Title: deltaCA Delta carbonic anhydrase in Thalassiosira pseudonana

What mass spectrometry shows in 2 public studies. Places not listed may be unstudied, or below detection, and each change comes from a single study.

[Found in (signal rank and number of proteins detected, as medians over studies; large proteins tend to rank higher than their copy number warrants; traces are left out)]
- cultured cells; #1100 of 5300 (2 studies, 71 to 2100)

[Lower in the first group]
- high pCO2 low pH vs low pCO2 low pH [Thalassiosira pseudonana CCMP1335 cell cultures grown in pH-stat]: 4.8-fold (n=4)
- high pCO2 low pH vs low pCO2 high pH [Thalassiosira pseudonana CCMP1335 cell cultures grown in pH-stat]: 5-fold (n=4)